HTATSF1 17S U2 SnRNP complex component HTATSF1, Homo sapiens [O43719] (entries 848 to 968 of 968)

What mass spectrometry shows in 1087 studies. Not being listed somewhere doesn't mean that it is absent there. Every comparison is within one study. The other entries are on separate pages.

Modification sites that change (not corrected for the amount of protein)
* S387 phosphorylation (O43719): human PANC-1 pancreatic carcinoma cells; vvDD-IL2 vaccinia virus infection vs mock: 1.6-fold higher (n=4)
* S387 phosphorylation (O43719): human retinal pigment epithelial cells; USP7 inhibitor (2 h) vs untreated: 1.5-fold higher (n=3)
* S387 phosphorylation (O43719): human retinal pigment epithelial cells; USP7 inhibitor (4 h) vs untreated: 1.8-fold higher (n=2)
* S387 phosphorylation (O43719): human RPE-1 retinal pigment epithelial cells; DYRK1A(WT)-SFB overexpression vs parental: 2.1-fold lower (n=4)
* S387 phosphorylation (O43719): human RPE-1 retinal pigment epithelial cells; kinase-dead DYRK1A(K188R)-SFB vs wild-type DYRK1A-SFB overexpression: 1.8-fold higher (n=4)
* S387 phosphorylation (O43719): human skin-derived mast cells cultured from skin; SCF (8 min) vs untreated: 4.7-fold lower (n=3)
* S387 phosphorylation (O43719): human skin-derived mast cells cultured from foreskin tissue; SCF (8 min) vs untreated: 4.7-fold lower (n=3)
* S387 phosphorylation (O43719): human pluripotent stem cells differentiating into cerebral organoids; 4 days vs 0 min of differentiation: 2.6-fold higher (n=4)
* S387 phosphorylation (O43719): human pluripotent stem cells differentiating into cerebral organoids; 8 days vs 0 min of differentiation: 3.1-fold higher (n=4)
* S387 phosphorylation (O43719): human SW-480 colorectal adenocarcinoma cells; LB-100 (4 µM, 12 h) vs untreated: 2.3-fold higher (n=4)
* S387 phosphorylation (O43719): CMAS knockout THP-1 macrophages stimulated with LPS; lipid-tethered Siglec-9 glycopolypeptide vs vehicle, both with LPS for 5 min: 1.5-fold higher (n=3)
* S389 phosphorylation (O43719): human RPE1 epithelial cells; DYRK1B-SFB overexpression (doxycycline, 36 h) vs DYRK1B control line: 1.4-fold higher (n=2)
* S389 phosphorylation (O43719): human RPE-1 retinal pigment epithelial cells; DYRK1A(WT)-SFB overexpression vs parental: 2-fold lower (n=4)
* S389 phosphorylation (O43719): human RPE-1 retinal pigment epithelial cells; kinase-dead DYRK1A(K188R)-SFB vs wild-type DYRK1A-SFB overexpression: 1.6-fold higher (n=4)
* S389 phosphorylation (O43719): CMAS knockout THP-1 macrophages stimulated with LPS; lipid-tethered Siglec-9 glycopolypeptide vs vehicle, both with LPS for 5 min: 1.8-fold higher (n=3)
* S403 phosphorylation (O43719): human pluripotent stem cells differentiating into cerebral organoids; 4 days vs 0 min of differentiation: 1.8-fold lower (n=4)
* S403 phosphorylation (O43719): human pluripotent stem cells differentiating into cerebral organoids; 8 days vs 0 min of differentiation: 1.8-fold lower (n=4)
* S403 phosphorylation (O43719): human SW-480 colorectal adenocarcinoma cells; LB-100 (4 µM, 12 h) vs untreated: 2.3-fold higher (n=4)
* S407 phosphorylation (O43719): human pluripotent stem cells differentiating into cerebral organoids; 4 days vs 0 min of differentiation: 2-fold lower (n=4)
* S407 phosphorylation (O43719): human pluripotent stem cells differentiating into cerebral organoids; 8 days vs 0 min of differentiation: 1.8-fold lower (n=4)
* S445 phosphorylation (O43719): human A549-ACE2 cells; SARS-CoV-2 infection (24 h) vs mock: 1.8-fold lower (n=3)
* S445 phosphorylation (O43719): human RPE-1 retinal pigment epithelial cells; kinase-dead DYRK1A(K188R)-SFB vs wild-type DYRK1A-SFB overexpression: 1.9-fold higher (n=4)
* S445 phosphorylation (O43719): human pluripotent stem cells differentiating into cerebral organoids; 4 days vs 0 min of differentiation: 1.4-fold higher (n=4)
* S445 phosphorylation (O43719): human pluripotent stem cells differentiating into cerebral organoids; 8 days vs 0 min of differentiation: 1.4-fold higher (n=4)
* S452 phosphorylation (O43719): human PANC-1 pancreatic carcinoma cells; vvDD-IL2 vaccinia virus infection vs mock: 1.3-fold higher (n=4)
* S452 phosphorylation (O43719): human SW-480 colorectal adenocarcinoma cells; LB-100 (4 µM, 12 h) vs untreated: 1.6-fold lower (n=4)
* S453 phosphorylation (O43719): human HMEC-1 microvascular endothelial cells; calcium ionophore-derived EVs (30 min) vs PBS: 1.7-fold higher (n=3)
* S453 phosphorylation (O43719): human pluripotent stem cells differentiating into cerebral organoids; 8 days vs 0 min of differentiation: 1.5-fold higher (n=4)
* S453 phosphorylation (O43719): human SW-480 colorectal adenocarcinoma cells; LB-100 (4 µM, 12 h) vs untreated: 1.7-fold lower (n=4)
* S467 phosphorylation (O43719): human MIA PaCa-2 pancreatic cancer cells; MRTX1257 (24 h) vs DMSO: 1.6-fold higher (n=4)
* S481 phosphorylation (O43719): human SW-480 colorectal adenocarcinoma cells; LB-100 (4 µM, 12 h) vs untreated: 1.7-fold higher (n=4)
* S481 phosphorylation (O43719): human U2OS osteosarcoma cells; ionizing irradiation vs untreated, RNA-Bee lysis: 6.1-fold higher (n=3)
* S494 phosphorylation (O43719): human foreskin fibroblast HFF-1 cells; monkeypox virus infection (24 h) vs mock: 1.7-fold higher (n=5)
* S494 phosphorylation (O43719): human Jurkat T cells; activation for 6 h vs unstimulated: 1.9-fold lower (n=3)
* S498 phosphorylation (O43719): human 59M ovarian cancer cells; CT45 siRNA vs control siRNA, carboplatin: 2.6-fold lower (n=4)
* S498 phosphorylation (O43719): human foreskin fibroblast HFF-1 cells; monkeypox virus infection (24 h) vs mock: 1.7-fold higher (n=5)
* S498 phosphorylation (O43719): human retinal pigment epithelial cells; okadaic acid vs untreated: 1.6-fold lower (n=3)
* S498 phosphorylation (O43719): human RPE1 epithelial cells; DYRK1B-SFB overexpression (doxycycline, 36 h) vs DYRK1B control line: 1.3-fold lower (n=2)
* S498 phosphorylation (O43719): human pluripotent stem cells differentiating into cerebral organoids; 4 days vs 0 min of differentiation: 1.8-fold higher (n=4)
* S498 phosphorylation (O43719): human pluripotent stem cells differentiating into cerebral organoids; 8 days vs 0 min of differentiation: 1.6-fold higher (n=4)
* S529 phosphorylation (O43719): human 59M ovarian cancer cells; CT45 siRNA vs control siRNA, untreated: 2.4-fold lower (n=4)
* S529 phosphorylation (O43719): human NCI-H358 lung cancer cells; MRTX1257 (24 h) vs DMSO: 1.3-fold higher (n=4)
* S529 phosphorylation (O43719): human Jurkat T cells; activation for 18 h vs unstimulated: 1.9-fold higher (n=3)
* S529 phosphorylation (O43719): human MIA PaCa-2 pancreatic cancer cells; MRTX1257 (24 h) vs DMSO: 1.7-fold higher (n=4)
* S529 phosphorylation (O43719): human OE19 oesophageal adenocarcinoma cells; lapatinib (24 h) vs DMSO: 1.5-fold higher (n=3)
* S529 phosphorylation (O43719): human pluripotent stem cells differentiating into cerebral organoids; 4 days vs 0 min of differentiation: 1.8-fold higher (n=4)
* S529 phosphorylation (O43719): human pluripotent stem cells differentiating into cerebral organoids; 8 days vs 0 min of differentiation: 1.9-fold higher (n=4)
* S529 phosphorylation (O43719): human SW-480 colorectal adenocarcinoma cells; LB-100 (4 µM, 12 h) vs untreated: 2.1-fold lower (n=4)
* S529 phosphorylation (O43719): human SW837 colorectal cancer cells; MRTX1257 (72 h) vs DMSO: 1.5-fold higher (n=4)
* S579 phosphorylation (O43719): human 59M ovarian cancer cells; CT45 siRNA vs control siRNA, untreated: 1.6-fold lower (n=4)
* S579 phosphorylation (O43719): human 59M ovarian cancer cells; CT45 siRNA vs control siRNA, carboplatin: 2.7-fold lower (n=4)
* S579 phosphorylation (O43719): human BT20 breast cancer cells; FGF7 (8 min) vs untreated: 6.5-fold higher (n=2)
* S579 phosphorylation (O43719): human HMEC-1 microvascular endothelial cells; calcium ionophore-derived EVs (30 min) vs PBS: 1.6-fold higher (n=3)
* S579 phosphorylation (O43719): human Jurkat T cells; activation for 6 h vs unstimulated: 1.6-fold lower (n=3)
* S579 phosphorylation (O43719): human RPE1 epithelial cells; DYRK1B-SFB overexpression (doxycycline, 36 h) vs DYRK1B control line: 1.6-fold lower (n=2)
* S579 phosphorylation (O43719): differentiated human SGBS adipocytes at day 12; 2 µM rosiglitazone vs solvent control: 9.5-fold higher (n=4)
* S579 phosphorylation (O43719): differentiated human SGBS adipocytes at day 12 vs human SGBS preadipocytes; differentiated adipocytes (solvent) vs preadipocytes: 2.7-fold lower (n=4)
* S579 phosphorylation (O43719): human pluripotent stem cells differentiating into cerebral organoids; 4 days vs 0 min of differentiation: 1.8-fold higher (n=4)
* S579 phosphorylation (O43719): human pluripotent stem cells differentiating into cerebral organoids; 8 days vs 0 min of differentiation: 1.9-fold higher (n=4)
* S579 phosphorylation (O43719): human SW-480 colorectal adenocarcinoma cells; LB-100 (4 µM, 12 h) vs untreated: 1.6-fold lower (n=4)
* S597 and/or S600 phosphorylation (O43719): human foreskin fibroblast HFF-1 cells; monkeypox virus infection (24 h) vs mock: 2.5-fold higher (n=5)
* S600 phosphorylation (O43719): human MIA PaCa-2 pancreatic cancer cells; MRTX1257 (24 h) vs DMSO: 1.8-fold higher (n=4)
* S607 phosphorylation (O43719): human SW-480 colorectal adenocarcinoma cells; LB-100 (4 µM, 12 h) vs untreated: 1.7-fold lower (n=4)
* S616 phosphorylation (O43719): human foreskin fibroblast HFF-1 cells; monkeypox virus infection (24 h) vs mock: 2.4-fold lower (n=5)
* S616 phosphorylation (O43719): human Jurkat T cells; activation for 6 h vs unstimulated: 2.6-fold lower (n=3)
* S616 phosphorylation (O43719): human MIA PaCa-2 pancreatic cancer cells; MRTX1257 (24 h) vs DMSO: 1.7-fold higher (n=4)
* S616 phosphorylation (O43719): human OVCAR5 ovarian cancer cells; cisplatin for 24 h vs untreated, V5 control cells: 1.5-fold higher (n=4)
* S616 phosphorylation (O43719): human retinal pigment epithelial cells; okadaic acid vs untreated: 1.5-fold lower (n=3)
* S616 phosphorylation (O43719): human RPE-1 retinal pigment epithelial cells; kinase-dead DYRK1A(K188R)-SFB vs wild-type DYRK1A-SFB overexpression: 2.3-fold higher (n=4)
* S616 phosphorylation (O43719): differentiated human SGBS adipocytes at day 12 vs human SGBS preadipocytes; differentiated adipocytes (solvent) vs preadipocytes: 7.2-fold lower (n=4)
* S616 phosphorylation (O43719): human pluripotent stem cells differentiating into cerebral organoids; 8 days vs 0 min of differentiation: 1.9-fold higher (n=4)
* S616 and/or S624 phosphorylation (O43719): human HMEC-1 microvascular endothelial cells; calcium ionophore-derived EVs (30 min) vs PBS: 1.5-fold higher (n=3)
* S616 and/or S624 phosphorylation (O43719): mononuclear cells from acute myeloid leukemia patient blood, snap-frozen; overnight delay vs direct processing, both snap-frozen: 5.2-fold lower (n=2)
* S624 phosphorylation (O43719): human foreskin fibroblast HFF-1 cells; monkeypox virus infection (24 h) vs mock: 2.5-fold lower (n=5)
* S624 phosphorylation (O43719): human retinal pigment epithelial cells; okadaic acid vs untreated: 1.6-fold lower (n=3)
* S624 phosphorylation (O43719): differentiated human SGBS adipocytes at day 12 vs human SGBS preadipocytes; differentiated adipocytes (solvent) vs preadipocytes: 14-fold lower (n=4)
* S624 phosphorylation (O43719): human SW-480 colorectal adenocarcinoma cells; LB-100 (4 µM, 12 h) vs untreated: 1.8-fold lower (n=4)
* S624 phosphorylation (O43719): human SW837 colorectal cancer cells; MRTX1257 (72 h) vs DMSO: 1.8-fold higher (n=4)
* S642 phosphorylation (O43719): mononuclear cells from acute myeloid leukemia patient blood, snap-frozen; overnight delay vs direct processing, both snap-frozen: 3.2-fold lower (n=2)
* S642 phosphorylation (O43719): human retinal pigment epithelial cells; okadaic acid vs untreated: 1.5-fold lower (n=3)
* S642 phosphorylation (O43719): differentiated human SGBS adipocytes at day 12; 2 µM rosiglitazone vs solvent control: 3.1-fold higher (n=4)
* S642 phosphorylation (O43719): differentiated human SGBS adipocytes at day 12 vs human SGBS preadipocytes; differentiated adipocytes (solvent) vs preadipocytes: 3.1-fold lower (n=4)
* S642 phosphorylation (O43719): human pluripotent stem cells differentiating into cerebral organoids; 4 days vs 0 min of differentiation: 2.6-fold higher (n=4)
* S642 phosphorylation (O43719): human pluripotent stem cells differentiating into cerebral organoids; 8 days vs 0 min of differentiation: 1.8-fold higher (n=4)
* S642 phosphorylation (O43719): human SW-480 colorectal adenocarcinoma cells; LB-100 (4 µM, 12 h) vs untreated: 1.5-fold lower (n=4)
* S676 phosphorylation (O43719): human H1975 lung adenocarcinoma cells; osimertinib-resistant AZR4 vs sensitive parental, both treated with 50 nM osimertinib for 1 h: 1.6-fold higher (n=3)
* S676 phosphorylation (O43719): human HMEC-1 microvascular endothelial cells; calcium ionophore-derived EVs (30 min) vs PBS: 2-fold higher (n=3)
* S676 phosphorylation (O43719): human Jurkat T cells; activation for 6 h vs unstimulated: 1.8-fold lower (n=3)
* S676 phosphorylation (O43719): differentiated human SGBS adipocytes at day 12; 2 µM rosiglitazone vs solvent control: 17-fold higher (n=4)
* S676 phosphorylation (O43719): differentiated human SGBS adipocytes at day 12 vs human SGBS preadipocytes; differentiated adipocytes (solvent) vs preadipocytes: 7-fold lower (n=4)
* S676 phosphorylation (O43719): human pluripotent stem cells differentiating into cerebral organoids; 4 days vs 0 min of differentiation: 2.2-fold higher (n=4)
* S676 phosphorylation (O43719): human pluripotent stem cells differentiating into cerebral organoids; 8 days vs 0 min of differentiation: 1.9-fold higher (n=4)
* S702 phosphorylation (O43719): human 59M ovarian cancer cells; CT45 siRNA vs control siRNA, untreated: 1.9-fold lower (n=4)
* S702 phosphorylation (O43719): human 59M ovarian cancer cells; CT45 siRNA vs control siRNA, carboplatin: 2.3-fold lower (n=4)
* S702 phosphorylation (O43719): human NCI-H358 lung cancer cells; MRTX1257 (24 h) vs DMSO: 1.3-fold higher (n=4)
* S702 phosphorylation (O43719): human HMEC-1 microvascular endothelial cells; calcium ionophore-derived EVs (30 min) vs PBS: 2.4-fold higher (n=3)
* S702 phosphorylation (O43719): human Jurkat T cells; activation for 6 h vs unstimulated: 3.3-fold lower (n=3)
* S702 phosphorylation (O43719): human OVCAR5 ovarian cancer cells; cisplatin for 24 h vs untreated, V5-CT45 cells: 1.8-fold lower (n=4)
* S702 phosphorylation (O43719): differentiated human SGBS adipocytes at day 12; 2 µM rosiglitazone vs solvent control: 5-fold higher (n=4)
* S702 phosphorylation (O43719): human pluripotent stem cells differentiating into cerebral organoids; 4 days vs 0 min of differentiation: 2-fold higher (n=4)
* S702 phosphorylation (O43719): human pluripotent stem cells differentiating into cerebral organoids; 8 days vs 0 min of differentiation: 2-fold higher (n=4)
* S702 phosphorylation (O43719): human SW-480 colorectal adenocarcinoma cells; LB-100 (4 µM, 12 h) vs untreated: 1.9-fold lower (n=4)
* S713 phosphorylation (O43719): human foreskin fibroblast HFF-1 cells; monkeypox virus infection (24 h) vs mock: 1.8-fold higher (n=5)
* S713 phosphorylation (O43719): human pluripotent stem cells differentiating into cerebral organoids; 4 days vs 0 min of differentiation: 1.8-fold higher (n=4)
* S713 phosphorylation (O43719): human pluripotent stem cells differentiating into cerebral organoids; 8 days vs 0 min of differentiation: 1.7-fold higher (n=4)
* S713 phosphorylation (O43719): human SW-480 colorectal adenocarcinoma cells; LB-100 (4 µM, 12 h) vs untreated: 2.3-fold lower (n=4)
* S714 phosphorylation (O43719): human NCI-H358 lung cancer cells; MRTX1257 (24 h) vs DMSO: 1.6-fold higher (n=4)
* S714 phosphorylation (O43719): human MIA PaCa-2 pancreatic cancer cells; MRTX1257 (24 h) vs DMSO: 1.4-fold higher (n=4)
* S714 phosphorylation (O43719): human skin-derived mast cells cultured from skin; SCF (8 min) vs untreated: 1.9-fold lower (n=3)
* S714 phosphorylation (O43719): human skin-derived mast cells cultured from skin; SCF (30 min) vs untreated: 2.4-fold lower (n=3)
* S714 phosphorylation (O43719): human skin-derived mast cells cultured from foreskin tissue; SCF (8 min) vs untreated: 1.9-fold lower (n=3)
* S714 phosphorylation (O43719): human skin-derived mast cells cultured from foreskin tissue; SCF (30 min) vs untreated: 2.4-fold lower (n=3)
* S714 phosphorylation (O43719): human pluripotent stem cells differentiating into cerebral organoids; 4 days vs 0 min of differentiation: 1.9-fold higher (n=4)
* S714 phosphorylation (O43719): human pluripotent stem cells differentiating into cerebral organoids; 8 days vs 0 min of differentiation: 1.8-fold higher (n=4)
* S714 phosphorylation (O43719): human SW-480 colorectal adenocarcinoma cells; LB-100 (4 µM, 12 h) vs untreated: 2-fold lower (n=4)
* S721 phosphorylation (O43719): human Jurkat T cells; activation for 6 h vs unstimulated: 1.8-fold lower (n=3)
* S721 phosphorylation (O43719): human pancreatic islets from an organ donor; GLP-1 (100 nM) vs buffer with 10 mM glucose: 26-fold higher (n=4)
* S721 phosphorylation (O43719): human pluripotent stem cells differentiating into cerebral organoids; 4 days vs 0 min of differentiation: 2.3-fold higher (n=4)
* S721 phosphorylation (O43719): human pluripotent stem cells differentiating into cerebral organoids; 8 days vs 0 min of differentiation: 1.9-fold higher (n=4)
* S721 phosphorylation (O43719): human SW-480 colorectal adenocarcinoma cells; LB-100 (4 µM, 12 h) vs untreated: 1.5-fold lower (n=4)
* T633 phosphorylation (O43719): human 5637 bladder cancer cells; hypoxia and glucose deprivation vs normoxia and glucose-replete: 1.9-fold lower (n=3)